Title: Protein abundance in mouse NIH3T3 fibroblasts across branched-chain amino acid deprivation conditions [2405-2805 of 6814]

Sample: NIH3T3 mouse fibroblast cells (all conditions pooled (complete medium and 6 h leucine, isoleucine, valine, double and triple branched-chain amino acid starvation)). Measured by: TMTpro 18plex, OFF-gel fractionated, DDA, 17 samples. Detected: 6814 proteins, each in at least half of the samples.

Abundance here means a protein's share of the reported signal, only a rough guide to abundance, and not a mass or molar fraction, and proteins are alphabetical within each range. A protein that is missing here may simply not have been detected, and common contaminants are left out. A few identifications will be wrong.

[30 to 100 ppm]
Aladin (Aaas); ATP-binding cassette sub-family B member 10, mitochondrial (Abcb10); Lysophosphatidylserine lipase ABHD12 (Abhd12); Beta-centractin (Actr1b); Acireductone dioxygenase (Adi1); Activity-dependent neuroprotector homeobox protein (Adnp); 2-aminoethanethiol dioxygenase (Ado); ADP-dependent glucokinase (Adpgk); ADP-ribosylhydrolase ARH1 (Adprh); Aldehyde dehydrogenase (Aldh3a2); Alpha-1,2-mannosyltransferase ALG9 (Alg9); Anaphase-promoting complex subunit 5 (Anapc5); Serine/threonine-protein phosphatase 6 regulatory ankyrin repeat subunit A (Ankrd28); Amyloid beta precursor-like protein 2 (Aplp2); Adipocyte plasma membrane-associated protein (Apmap); ADP-ribosylation factor 4 (Arf4).
AT-rich interactive domain-containing protein 1A (Arid1a); ADP-ribosylation factor-like protein 2 (Arl2); Armadillo repeat-containing protein 1 (Armc1); Set1/Ash2 histone methyltransferase complex subunit ASH2 (Ash2l); V-type proton ATPase subunit D (Atp6v1d); Copper-transporting ATPase 1 (Atp7a); ATP synthase mitochondrial F1 complex assembly factor 1 (Atpaf1); BAG family molecular chaperone regulator 5 (Bag5); Bromodomain adjacent to zinc finger domain protein 1A (Baz1a); UPF0696 protein C11orf68 homolog (Bles03); Bone morphogenetic protein receptor type-2 (Bmpr2); Carbonic anhydrase 13 (Ca13); Calcium/calmodulin-dependent protein kinase type 1 (Camk1); Calmodulin-regulated spectrin-associated protein 2 (Camsap2); Caveolae-associated protein 3 (Cavin3); Coiled-coil domain-containing protein 22 (Ccdc22).
Coiled-coil domain-containing protein 25 (Ccdc25); Coiled-coil domain-containing protein 43 (Ccdc43); Coiled-coil domain-containing protein 91 (Ccdc91); Coiled-coil domain-containing protein 93 (Ccdc93); CCN family member 1 (Ccn1); G1/S-specific cyclin-D1 (Ccnd1); Cyclin-K (Ccnk); CD81 antigen (Cd81); Cell division cycle protein 23 homolog (Cdc23); CDP-diacylglycerol--inositol 3-phosphatidyltransferase (Cdipt); Cyclin-dependent kinase 12 (Cdk12); Cyclin-dependent kinase 4 (Cdk4); Cyclin-dependent kinase 9 (Cdk9); CUGBP Elav-like family member 2 (Celf2); Centromere-associated protein E (Cenpe); Centrosomal protein of 164 kDa (Cep164).
CGG triplet repeat-binding protein 1 (Cggbp1); Chromatin assembly factor 1 subunit A (Chaf1a); Chromatin assembly factor 1 subunit B (Chaf1b); Rab proteins geranylgeranyltransferase component A 1 (Chm); Charged multivesicular body protein 1B1 (Chmp1b1); Charged multivesicular body protein 3 (Chmp3); Calcineurin B homologous protein 1 (Chp1); Chromosome transmission fidelity protein 18 homolog (Chtf18); Cyclin-dependent kinases regulatory subunit 1 (Cks1b); Protein CMSS1 (Cmss1); CCR4-NOT transcription complex subunit 9 (Cnot9); COMM domain-containing protein 3 (Commd3); Oxygen-dependent coproporphyrinogen-III oxidase, mitochondrial (Cpox); Cleavage and polyadenylation specificity factor subunit 3 (Cpsf3); Adapter molecule crk (Crk); Crooked neck-like protein 1 (Crnkl1).
Tyrosine-protein kinase CSK (Csk); RNA polymerase II subunit A C-terminal domain phosphatase (Ctdp1); Carboxypeptidase (Ctsa); CWF19-like protein 1 (Cwf19l1); Aspartate--tRNA ligase, mitochondrial (Dars2); Lariat debranching enzyme (Dbr1); DDB1- and CUL4-associated factor 7 (Dcaf7); Dephospho-CoA kinase domain-containing protein (Dcakd); Deoxycytidine kinase (Dck); mRNA-decapping enzyme 1A (Dcp1a); Dynactin subunit 4 (Dctn4); Protein DDI1 homolog 2 (Ddi2); Probable ATP-dependent RNA helicase DDX20 (Ddx20); RNA helicase (Dhx30); ATP-dependent RNA helicase DHX33 (Dhx33); Diablo IAP-binding mitochondrial protein (Diablo).
Dimethyladenosine transferase (Dimt1); DnaJ homolog subfamily C member 11 (Dnajc11); DnaJ homolog subfamily C member 21 (Dnajc21); DnaJ homolog subfamily C member 5 (Dnajc5); Deoxyhypusine hydroxylase (Dohh); Diphthine--ammonia ligase (Dph6); tRNA-dihydrouridine(47) synthase (Dus3l); Dual specificity protein phosphatase (Dusp3); Endothelin-converting enzyme 1 (Ece1); Enoyl-CoA delta isomerase 2 (Eci2); Polycomb protein EED (Eed); Histone-lysine N-methyltransferase EHMT2 (Ehmt2); Translation initiation factor eIF2B subunit delta (Eif2b4); Eukaryotic translation initiation factor 2D (Eif2d); Elongin-A (Eloa); Elongator complex protein 4 (Elp4).
ER membrane protein complex subunit 2 (Emc2); Histone acetyltransferase p300 (Ep300); Endoplasmic reticulum lectin 1 (Erlec1); Exocyst complex component 1 (Exoc1); Exocyst complex component 5 (Exoc5); Exosome complex component MTR3 (Exosc6); Histone-lysine N-methyltransferase EZH2 (Ezh2); Acyl-CoA (8-3)-desaturase (Fads1); Protein Noxp20 (Fam114a1); Protein FAM114A2 (Fam114a2); Protein FAM162A (Fam162a); Protein FAM177A1 (Fam177a1); F-box only protein 30 (Fbxo30); F-BAR domain only protein 2 (Fcho2); NADPH:adrenodoxin oxidoreductase, mitochondrial (Fdxr); Filamin A-interacting protein 1-like (Filip1l).
Peptidyl-prolyl cis-trans isomerase FKBP2 (Fkbp2); Protein farnesyltransferase/geranylgeranyltransferase type-1 subunit alpha (Fnta); Protein farnesyltransferase subunit beta (Fntb); Focadhesin (Focad); Ferric-chelate reductase 1 (FRRS1); Fibrous sheath-interacting protein 2 (Fsip2); Follistatin-related protein 1 (Fstl1); UDP-glucose 4-epimerase (Gale); 2-amino-3-ketobutyrate coenzyme A ligase, mitochondrial (Gcat); GRIP and coiled-coil domain-containing protein 2 (Gcc2); Predicted gene, 27029 (Gm27029); Glia maturation factor beta (Gmfb); Bifunctional UDP-N-acetylglucosamine 2-epimerase/N-acetylmannosamine kinase (Gne); Guanine nucleotide-binding protein-like 1 (Gnl1); Golgin subfamily A member 7 (Golga7); Golgi reassembly-stacking protein 2 (Gorasp2).
Glycerol-3-phosphate dehydrogenase 1-like protein (Gpd1l); Transmembrane glycoprotein NMB (Gpnmb); Growth factor receptor-bound protein 10 (Grb10); Glyoxylate reductase/hydroxypyruvate reductase (Grhpr); Transcription initiation factor IIB (Gtf2b); General transcription factor 3C polypeptide 4 (Gtf3c4); GTP-binding protein 1 (Gtpbp1); H-2 class I histocompatibility antigen, L-D alpha chain (H2-L); GDH/6PGL endoplasmic bifunctional protein (H6pd); HAUS augmin-like complex subunit 5 (Haus5); HAUS augmin-like complex, subunit 6 (Haus6); HEAT repeat-containing protein 5A (Heatr5a); HEAT repeat-containing protein 5B (Heatr5b); Signal peptide peptidase (Hm13); Porphobilinogen deaminase (Hmbs); Hydroxymethylglutaryl-CoA lyase, mitochondrial (Hmgcl).
Tyrosine-protein kinase receptor (Igf1r); Inhibitor of nuclear factor kappa-B kinase-interacting protein (Ikbip); U3 small nucleolar ribonucleoprotein protein IMP3 (Imp3); Protein IMPACT (Impact); Inositol polyphosphate 1-phosphatase (Inpp1); Integrator complex subunit 1 (Ints1); BTB/POZ domain-containing adapter for CUL3-mediated RhoA degradation protein 3 (Kctd10); Lysine-specific histone demethylase (Kdm1a); Kinesin-like protein KIF14 (Kif14); Kinesin-like protein KIF1C (Kif1c); Kinesin-like protein KIFC1 (Kifc1); Kinesin light chain (Klc2); Kelch-like protein 22 (Klhl22); Small kinetochore-associated protein (Knstrn); Protein KRI1 homolog (Kri1); Ribosomal biogenesis protein LAS1L (Las1l).
Lipoma-preferred partner homolog (Lpp); Lipopolysaccharide-responsive and beige-like anchor protein (Lrba); U6 snRNA-associated Sm-like protein LSm2 (Lsm2); U6 snRNA-associated Sm-like protein LSm8 (Lsm8); palmitoyl-protein hydrolase (Lypla1); Mannosyl-oligosaccharide 1,2-alpha-mannosidase IB (Man1a2); Mitogen-activated protein kinase kinase kinase kinase 5 (Map4k5); MAP kinase-activated protein kinase 2 (Mapkapk2); MAP/microtubule affinity-regulating kinase 3 (Mark3); Mutated in colorectal cancers (Mcc); 7SK snRNA methylphosphate capping enzyme (Mepce); tRNA (guanine-N(7)-)-methyltransferase (Mettl1); eEF1A lysine and N-terminal methyltransferase (Mettl13); Lysosomal dipeptide transporter MFSD1 (Mfsd1); Major facilitator superfamily domain-containing protein 10 (Mfsd10); MICOS complex subunit MIC13 (Micos13).
Mannosyl-oligosaccharide glucosidase (Mogs); Mortality factor 4-like protein 1 (Morf4l1); Mitochondrial pyruvate carrier 2 (Mpc2); Multiple PDZ domain protein (Mpdz); Methylthioribose-1-phosphate isomerase (Mri1); Large ribosomal subunit protein uL11m (Mrpl11); Large ribosomal subunit protein uL15m (Mrpl15); Large ribosomal subunit protein uL22m (Mrpl22); Large ribosomal subunit protein uL30m (Mrpl30); Large ribosomal subunit protein mL37 (Mrpl37); Large ribosomal subunit protein mL38 (Mrpl38); Large ribosomal subunit protein mL44 (Mrpl44); Large ribosomal subunit protein mL45 (Mrpl45); Large ribosomal subunit protein mL46 (Mrpl46); Large ribosomal subunit protein mL62 (Mrpl58); Small ribosomal subunit protein uS15m (Mrps15).
Small ribosomal subunit protein bS16m (Mrps16); Small ribosomal subunit protein mS23 (Mrps23); Small ribosomal subunit protein mS31 (Mrps31); Small ribosomal subunit protein bS6m (Mrps6); Multivesicular body subunit 12A (Mvb12a); Myeloid-associated differentiation marker (Myadm); NGFI-A-binding protein 2 (Nab2); Gamma-soluble NSF attachment protein (Napg); Neuroblastoma-amplified sequence (Nbas); Condensin-2 complex subunit G2 (Ncapg2); Neurochondrin (Ncdn); Nicastrin (Ncstn); Protein NDRG3 (Ndrg3); NADH dehydrogenase [ubiquinone] 1 alpha subcomplex subunit 10, mitochondrial (Ndufa10); NADH dehydrogenase [ubiquinone] 1 alpha subcomplex subunit 9, mitochondrial (Ndufa9); Acyl carrier protein (Ndufab1).
Protein arginine methyltransferase NDUFAF7, mitochondrial (Ndufaf7); NADH dehydrogenase [ubiquinone] iron-sulfur protein 3, mitochondrial (Ndufs3); NADH dehydrogenase [ubiquinone] iron-sulfur protein 5 (Ndufs5); NADH dehydrogenase [ubiquinone] flavoprotein 2, mitochondrial (Ndufv2); Adaptin ear-binding coat-associated protein 1 (Necap1); E3 ubiquitin-protein ligase (Nedd4l); Negative elongation factor B (Nelfb); Neudesin (Nenf); Neogenin (Neo1); Nuclear factor NF-kappa-B p105 subunit (Nfkb1); Cysteine desulfurase (Nfs1); Na(+)/H(+) exchange regulatory cofactor NHE-RF1 (Nherf1); Nischarin (Nisch); 60S ribosomal export protein NMD3 (Nmd3); Nitric oxide-associated protein 1 (Noa1); Nitric oxide synthase-interacting protein (Nosip).
NPC intracellular cholesterol transporter 1 (Npc1); GTPase NRas (Nras); Non-structural maintenance of chromosomes element 1 homolog (Nsmce1); Nuclear speckle splicing regulatory protein 1 (Nsrp1); 7-methylguanosine phosphate-specific 5'-nucleotidase (Nt5c3b); NudC domain-containing protein 2 (Nudcd2); Kinetochore protein Nuf2 (Nuf2); Nucleoporin-like 2 (Nupl2); Nuclear valosin-containing protein-like (Nvl); Oxysterol-binding protein (Osbpl9); Mitochondrial inner membrane protein OXA1L (Oxa1l); Phosphofurin acidic cluster sorting protein 1 (Pacs1); Poly(A) polymerase alpha (Papola); Pard3 protein (Pard3); PCI domain-containing protein 2 (Pcid2); Pyruvate carboxylase (Pcx).
Choline-phosphate cytidylyltransferase A (Pcyt1a); PDZ and LIM domain protein 7 (Pdlim7); Protein pelota homolog (Pelo); Peroxisomal biogenesis factor 19 (Pex19); Prefoldin subunit 6 (Pfdn6); Phosphoacetylglucosamine mutase (Pgm3); Phosphorylated adapter RNA export protein (Phax); PH-interacting protein (Phip); Phosphatidylinositol 4-kinase type 2-alpha (Pi4k2a); GPI-anchor transamidase (Pigk); Phosphatidylinositol 5-phosphate 4-kinase type-2 gamma (Pip4k2c); Pirin (Pir); Putative phospholipase B-like 2 (Plbd2); 1-phosphatidylinositol 4,5-bisphosphate phosphodiesterase gamma-1 (Plcg1); Pleckstrin homology domain-containing family O member 2 (Plekho2); GDP-fucose protein O-fucosyltransferase 2 (Pofut2).
Protein O-glucosyltransferase 1 (Poglut1); Protein O-glucosyltransferase 3 (Poglut3); DNA polymerase alpha subunit B (Pola2); DNA polymerase epsilon subunit 3 (Pole3); DNA-directed RNA polymerase II subunit RPB3 (Polr2c); Peptidyl-prolyl cis-trans isomerase F, mitochondrial (Ppif); Protein phosphatase 1A (Ppm1a); Protein phosphatase 1F (Ppm1f); Protein phosphatase methylesterase 1 (Ppme1); Protein phosphatase inhibitor 2 (Ppp1r2); Serine/threonine-protein phosphatase 2A 56 kDa regulatory subunit epsilon isoform (Ppp2r5e); Calcineurin subunit B type 1 (Ppp3r1); Serine/threonine-protein phosphatase 4 catalytic subunit (Ppp4c); Serine/threonine-protein phosphatase 4 regulatory subunit 3A (Ppp4r3a); Polyglutamine-binding protein 1 (Pqbp1); Protein regulator of cytokinesis 1 (Prc1).
DNA primase large subunit (Prim2); Interferon-inducible double-stranded RNA-dependent protein kinase activator A (Prkra); Pre-mRNA-splicing factor 38B (Prpf38b); Ribose-phosphate pyrophosphokinase 2 (Prps2); Phosphoribosyl pyrophosphate synthase-associated protein 2 (Prpsap2); Protein PRRC2B (Prrc2b); Proteasome inhibitor PI31 subunit (Psmf1); Prostaglandin E synthase 2 (Ptges2); Receptor-type tyrosine-protein phosphatase (Ptpre); Transcriptional regulator protein Pur-beta (Purb); Partner of Y14 and mago (Pym1); Splicing factor C9orf78 homolog (Q3TQI7); Uncharacterized protein C11orf98 homolog (Q9D937); Dihydropteridine reductase (Qdpr); Sulfhydryl oxidase 2 (Qsox2); Rab11 family-interacting protein 1 (Rab11fip1).
Ras-related protein Rab-12 (Rab12); Ras-related protein Rab-5A (Rab5a); Ras-related protein Rab-5B (Rab5b); Rab GTPase-binding effector protein 2 (Rabep2); UV excision repair protein RAD23 homolog A (Rad23a); Ras GTPase-activating protein 3 (Rasa3); Transcription factor p65 (Rela); Replication factor C subunit 3 (Rfc3); Replication factor C subunit 5 (Rfc5); Riboflavin kinase (Rfk); Rho-related GTP-binding protein RhoC (Rhoc); Rho-related GTP-binding protein RhoG (Rhog); Mitochondrial Rho GTPase 1 (Rhot1); Serine/threonine-protein kinase RIO1 (Riok1); Serine/threonine-protein kinase RIO2 (Riok2); Ribonuclease (Rnaseh2a).
E3 ubiquitin-protein ligase RNF13 (Rnf13); E3 ubiquitin-protein ligase RING2 (Rnf2); E3 ubiquitin-protein ligase RNF213 (Rnf213); mRNA cap guanine-N(7) methyltransferase (Rnmt); Large ribosomal subunit protein eL34 (Rpl34); Small ribosomal subunit protein eS27-like (Rps27l); SR-related and CTD-associated factor 4 (Scaf4); Scavenger receptor class B member 1 (Scarb1); Acyl-CoA desaturase 1 (Scd1); Protein SCO2 homolog, mitochondrial (Sco2); Stromal cell-derived factor 2 (Sdf2); Plasminogen activator inhibitor 1 (Serpine1); SEC14 domain and spectrin repeat-containing protein 1 (Sestd1); Sideroflexin-3 (Sfxn3); Sphingosine-1-phosphate phosphatase 1 (Sgpp1); SHC SH2 domain-binding protein 1 (Shcbp1).
Neutral amino acid transporter A (Slc1a4); Amino acid transporter (Slc1a5); Mitochondrial dicarboxylate carrier (Slc25a10); Nucleotide sugar transporter SLC35D1 (Slc35d1); Solute carrier family 4 (anion exchanger), member 1, adaptor protein (Slc4a1ap); Solute carrier organic anion transporter family member 2A1 (Slco2a1); SWI/SNF-related matrix-associated actin-dependent regulator of chromatin subfamily A containing DEAD/H box 1 (Smarcad1); Structural maintenance of chromosomes protein 5 (Smc5); Nonsense-mediated mRNA decay factor SMG8 (Smg8); Survival of motor neuron-related-splicing factor 30 (Smndc1); N-lysine methyltransferase SMYD2 (Smyd2); Beta-2-syntrophin (Sntb2); Sorting nexin (Snx18); Spastin (Spast); Signal peptidase complex subunit 2 (Spcs2); Squalene monooxygenase (Sqle).
Sulfiredoxin-1 (Srxn1); Signal transducing adapter molecule 1 (Stam); Syntaxin 5A (Stx5a); SUN domain-containing protein 2 (Sun2); Nesprin-2 (Syne2); Threonine--tRNA ligase, mitochondrial (Tars2); TBC1 domain family member 17 (Tbc1d17); Serine/threonine-protein kinase TBK1 (Tbk1); V-type proton ATPase subunit a (Tcirg1); Protein THEM6 (Them6); THO complex subunit 3 (Thoc3); Protein timeless homolog (Timeless); Mitochondrial import inner membrane translocase subunit Tim10 (Timm10); Mitochondrial import inner membrane translocase subunit Tim8 B (Timm8b); Mitochondrial import inner membrane translocase subunit Tim9 (Timm9); Thymidine kinase, cytosolic (Tk1).
Translation machinery-associated protein 16 (Tma16); Bax inhibitor 1 (Tmbim6); Transmembrane protein 87A (Tmem87a); Thioredoxin-related transmembrane protein 1 (Tmx1); Trafficking protein particle complex subunit 5 (Trappc5); E3 ubiquitin-protein ligase TRIM32 (Trim32); E3 ubiquitin-protein ligase TRIM33 (Trim33); E3 ubiquitin-protein ligase TRIM56 (Trim56); Thyroid hormone receptor interactor 11 (Trip11); tRNA methyltransferase 10 homolog C (Trmt10c); Pseudouridylate synthase TRUB2, mitochondrial (Trub2); TSC22 domain family protein 1 (Tsc22d1); Dual-specificity protein kinase TTK (Ttk); Thioredoxin domain-containing protein 9 (Txndc9); Thymidylate synthase (Tyms); Ubiquitin-conjugating enzyme E2 D2 (Ube2d2).
Ubiquitin-conjugating enzyme E2 E2 (Ube2e2); Ubiquitin-conjugating enzyme E2 R2 (Ube2r2); UDP-glucuronosyltransferase 1A6 (Ugt1a6); UL16-binding protein 1 (Ulbp1); Uridine phosphorylase 1 (Upp1); Cytochrome b-c1 complex subunit 9 (Uqcr10); Cytochrome b-c1 complex subunit 8 (Uqcrq); URB2 ribosome biogenesis 2 homolog (S. cerevisiae) (Urb2); Ubiquitin carboxyl-terminal hydrolase 10 (Usp10); U3 small nucleolar RNA-associated protein 25 homolog (Utp25); Protein VAC14 homolog (Vac14); Vang-like protein 1 (Vangl1); Vasodilator-stimulated phosphoprotein (Vasp); Vacuolar protein sorting-associated protein 16 homolog (Vps16); Vacuolar protein sorting-associated protein 28 homolog (Vps28); VPS35 endosomal protein-sorting factor-like (Vps35l).
Vacuolar protein sorting-associated protein VTA1 homolog (Vta1); Vesicle transport through interaction with t-SNAREs homolog 1A (Vti1a); Vesicle transport through interaction with t-SNAREs 1B homolog (Vti1b); von Willebrand factor A domain-containing protein 5A (Vwa5a); pre-mRNA 3' end processing protein WDR33 (Wdr33); WD repeat-containing protein 48 (Wdr48); Methylosome protein WDR77 (Wdr77); WD repeat domain phosphoinositide-interacting protein 2 (Wipi2); Protein wntless homolog (Wls); ATPase WRNIP1 (Wrnip1); Pre-mRNA-splicing regulator WTAP (Wtap); NEDD4-like E3 ubiquitin-protein ligase WWP2 (Wwp2); Exportin-4 (Xpo4); X-ray repair cross-complementing protein 5 (Xrcc5); Transcriptional repressor protein YY1 (Yy1); Zinc finger CCCH domain-containing protein 13 (Zc3h13).
Zinc finger matrin-type protein 2 (Zmat2).